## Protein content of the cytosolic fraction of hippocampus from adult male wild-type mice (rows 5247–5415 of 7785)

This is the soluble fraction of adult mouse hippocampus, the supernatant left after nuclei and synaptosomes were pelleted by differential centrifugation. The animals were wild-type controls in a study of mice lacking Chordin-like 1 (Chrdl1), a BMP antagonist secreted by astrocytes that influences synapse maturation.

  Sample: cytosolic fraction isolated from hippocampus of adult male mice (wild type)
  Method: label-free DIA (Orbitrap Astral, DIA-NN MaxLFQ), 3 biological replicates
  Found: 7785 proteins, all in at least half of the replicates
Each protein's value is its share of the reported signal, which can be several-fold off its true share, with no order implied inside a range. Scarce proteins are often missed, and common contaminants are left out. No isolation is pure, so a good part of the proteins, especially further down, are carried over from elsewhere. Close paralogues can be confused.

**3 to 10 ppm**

| gene name | description |
| --- | --- |
| 2310061I04Rik |  |
| Abcg2 | Broad substrate specificity ATP-binding cassette transporter ABCG2 |
| Abhd3 | Phospholipase ABHD3 |
| Adora1 | Adenosine receptor A1 |
| Agps | Alkyldihydroxyacetonephosphate synthase, peroxisomal |
| Akr1b8 | Aldose reductase-related protein 2 |
| Aldh1l2 | Mitochondrial 10-formyltetrahydrofolate dehydrogenase |
| Amigo1 | Amphoterin-induced protein 1 |
| Ankrd49 | Ankyrin repeat domain-containing protein 49 |
| Arhgap33 | Rho GTPase-activating protein 33 |
| Arhgef26 |  |
| Armc9 | LisH domain-containing protein ARMC9 |
| Ascc1 | Activating signal cointegrator 1 complex subunit 1 |
| Bag2 | BAG family molecular chaperone regulator 2 |
| Bckdha | 2-oxoisovalerate dehydrogenase subunit alpha, mitochondrial |
| Bcl11a | BCL11 transcription factor A |
| Bltp1 | Bridge-like lipid transfer protein family member 1 |
| Capg | Macrophage-capping protein |
| Ccar1 | Cell division cycle and apoptosis regulator protein 1 |
| Cd151 | CD151 antigen |
| Cdk5r2 | Cyclin-dependent kinase 5 activator 2 |
| Cdr2l | Cerebellar degeneration-related protein 2-like |
| Cds1 | Phosphatidate cytidylyltransferase 1 |
| Celf5 |  |
| Cfap300 | Cilia- and flagella-associated protein 300 |
| Ciao3 | Cytosolic iron-sulfur assembly component 3 |
| Clip3 | CAP-Gly domain-containing linker protein 3 |
| Cobl | Protein cordon-bleu |
| Copz2 | Coatomer subunit zeta-2 |
| Coq5 | 2-methoxy-6-polyprenyl-1,4-benzoquinol methylase, mitochondrial |
| Crhbp | Corticotropin-releasing factor-binding protein |
| Cry2 | Cryptochrome-2 |
| Cuedc1 | CUE domain-containing protein 1 |
| Daam2 | Disheveled-associated activator of morphogenesis 2 |
| Ddr1 | Epithelial discoidin domain-containing receptor 1 |
| Ddrgk1 | DDRGK domain-containing protein 1 |
| Dennd11 | DENN domain-containing protein 11 |
| Doc2a | Double C2-like domain-containing protein alpha |
| Edil3 | EGF-like repeat and discoidin I-like domain-containing protein 3 |
| Edrf1 | Erythroid differentiation-related factor 1 |
| Eif2s3y | Eukaryotic translation initiation factor 2 subunit 3, Y-linked |
| Endog | Endonuclease G, mitochondrial |
| Epha7 | Ephrin type-A receptor 7 |
| Exosc4 | Exosome complex component RRP41 |
| Fam131a | Protein FAM131A |
| Fam81a | Protein FAM81A |
| Fbxo33 | F-box only protein 33 |
| Fen1 | Flap endonuclease 1 |
| Fermt3 | Fermitin family homolog 3 |
| Fundc1 | FUN14 domain-containing protein 1 |
| Gabpa | GA-binding protein alpha chain |
| Gabra3 | Gamma-aminobutyric acid receptor subunit alpha-3 |
| Gabra4 | Gamma-aminobutyric acid receptor subunit alpha-4 |
| Gapdhs | Glyceraldehyde-3-phosphate dehydrogenase, testis-specific |
| Gfm2 | Ribosome-releasing factor 2, mitochondrial |
| Gla | Alpha-galactosidase A |
| Gnpnat1 | Glucosamine 6-phosphate N-acetyltransferase |
| Grk5 | G protein-coupled receptor kinase 5 |
| Gtdc1 | tRNA-queuosine alpha-mannosyltransferase |
| Gtf2a1 | Transcription initiation factor IIA subunit 1 |
| H1f10 |  |
| Hif1an | Hypoxia-inducible factor 1-alpha inhibitor |
| Hp | Haptoglobin |
| Hsf1 | Heat shock factor protein 1 |
| Hspbap1 | HSPB1-associated protein 1 |
| Htra2 | Serine protease HTRA2, mitochondrial |
| Il1rap | Interleukin-1 receptor accessory protein |
| Ints11 | Integrator complex subunit 11 |
| Irf2bp2 | Interferon regulatory factor 2-binding protein 2 |
| Jph4 | Junctophilin-4 |
| Kcnb1 | Potassium voltage-gated channel subfamily B member 1 |
| Kcnn3 | Small conductance calcium-activated potassium channel protein 3 |
| Klhl2 | Kelch-like protein 2 |
| Lamtor5 | Ragulator complex protein LAMTOR5 |
| Lyar | Cell growth-regulating nucleolar protein |
| Man1b1 | Endoplasmic reticulum mannosyl-oligosaccharide 1,2-alpha-mannosidase |
| Med25 | Mediator of RNA polymerase II transcription subunit 25 |
| Mertk | Tyrosine-protein kinase Mer |
| Mical1 | [F-actin]-monooxygenase MICAL1 |
| Mid1ip1 | Mid1-interacting protein 1 |
| Mrpl10 | Large ribosomal subunit protein uL10m |
| Mrpl15 | Large ribosomal subunit protein uL15m |
| Mrpl18 | Large ribosomal subunit protein uL18m |
| Mrpl27 | Large ribosomal subunit protein bL27m |
| Mrpl3 | Large ribosomal subunit protein uL3m |
| Mrps21 | Small ribosomal subunit protein bS21m |
| Naa38 | N-alpha-acetyltransferase 38, NatC auxiliary subunit |
| Naglu |  |
| Nap1l5 | Nucleosome assembly protein 1-like 5 |
| Nosip | Nitric oxide synthase-interacting protein |
| Nrbf2 | Nuclear receptor-binding factor 2 |
| Ntng2 | Netrin-G2 |
| Nup160 | Nuclear pore complex protein Nup160 |
| Olfml3 | Olfactomedin-like protein 3 |
| Otud4 | OTU domain-containing protein 4 |
| Otud7b | OTU domain-containing protein 7B |
| Pank1 | Pantothenate kinase 1 |
| Panx2 | Pannexin-2 |
| Pcdh19 | Protocadherin-19 |
| Pdap1 | 28 kDa heat- and acid-stable phosphoprotein |
| Pdcd2 | Programmed cell death protein 2 |
| Pds5b | Sister chromatid cohesion protein PDS5 homolog B |
| Pex11b | Peroxisomal membrane protein 11B |
| Pgs1 | CDP-diacylglycerol--glycerol-3-phosphate 3-phosphatidyltransferase, mitochondrial |
| Pip4p2 | Type 2 phosphatidylinositol 4,5-bisphosphate 4-phosphatase |
| Plekho2 | Pleckstrin homology domain-containing family O member 2 |
| Plpp4 | Phospholipid phosphatase 4 |
| Plppr3 | Phospholipid phosphatase-related protein type 3 |
| Pnpt1 | Polyribonucleotide nucleotidyltransferase 1, mitochondrial |
| Podxl2 | Podocalyxin-like protein 2 |
| Pofut2 | GDP-fucose protein O-fucosyltransferase 2 |
| Poglut1 | Protein O-glucosyltransferase 1 |
| Ppp1r3g | Protein phosphatase 1 regulatory subunit 3G |
| Psmg3 | Proteasome assembly chaperone 3 |
| Psmg4 | Proteasome assembly chaperone 4 |
| Qsox1 | Sulfhydryl oxidase 1 |
| Rad50 | DNA repair protein RAD50 |
| Rassf2 | Ras association domain-containing protein 2 |
| Rbm7 | RNA-binding protein 7 |
| Ripor2 | Rho family-interacting cell polarization regulator 2 |
| Rnf181 | E3 ubiquitin-protein ligase RNF181 |
| S100a13 | Protein S100-A13 |
| Saraf | Store-operated calcium entry-associated regulatory factor |
| Scaf8 | SR-related and CTD-associated factor 8 |
| Scd2 | Stearoyl-CoA desaturase 2 |
| Scg5 | Neuroendocrine protein 7B2 |
| Sdhd | Succinate dehydrogenase [ubiquinone] cytochrome b small subunit, mitochondrial |
| Sema4b | Semaphorin-4B |
| Sgce | Epsilon-sarcoglycan |
| Slc16a2 | Monocarboxylate transporter 8 |
| Slc16a7 | Monocarboxylate transporter 2 |
| Slc35b4 | Nucleotide sugar transporter SLC35B4 |
| Slirp | SRA stem-loop-interacting RNA-binding protein, mitochondrial |
| Sntb2 | Beta-2-syntrophin |
| Snw1 | SNW domain-containing protein 1 |
| Snx24 | Sorting nexin-24 |
| Spats2 | Spermatogenesis-associated serine-rich protein 2 |
| Spcs3 | Signal peptidase complex subunit 3 |
| Srsf11 |  |
| Ssbp3 | Single-stranded DNA-binding protein 3 |
| Stoml2 | Stomatin-like protein 2, mitochondrial |
| Stxbp4 | Syntaxin-binding protein 4 |
| Syvn1 | E3 ubiquitin-protein ligase synoviolin |
| Tbc1d7 | TBC1 domain family member 7 |
| Tbr1 | T-box brain protein 1 |
| Thsd7a | Thrombospondin type-1 domain-containing protein 7A |
| Tmem126a | Transmembrane protein 126A |
| Tmem41b | Transmembrane protein 41B |
| Tmf1 | TATA element modulatory factor |
| Tmpo |  |
| Tmppe |  |
| Tor1a | Torsin-1A |
| Trhde | Thyrotropin-releasing hormone-degrading ectoenzyme |
| Trim36 | E3 ubiquitin-protein ligase Trim36 |
| Trpc4ap | Short transient receptor potential channel 4-associated protein |
| Tusc1 | Tumor suppressor candidate gene 1 protein homolog |
| Tut7 | Terminal uridylyltransferase 7 |
| Txn2 | Thioredoxin, mitochondrial |
| Tyw3 | tRNA wybutosine-synthesizing protein 3 homolog |
| Ube2g2 | Ubiquitin-conjugating enzyme E2 G2 |
| Upp1 | Uridine phosphorylase 1 |
| Wac | WW domain-containing adapter protein with coiled-coil |
| Wipi1 | WD repeat domain phosphoinositide-interacting protein 1 |
| Xkr4 | XK-related protein 4 |
| Yars2 | Tyrosine--tRNA ligase, mitochondrial |
| Yes1 | Tyrosine-protein kinase Yes |
| Yme1l1 | ATP-dependent zinc metalloprotease YME1L1 |
| Zbtb16 |  |
| Zc3h18 | Zinc finger CCCH domain-containing protein 18 |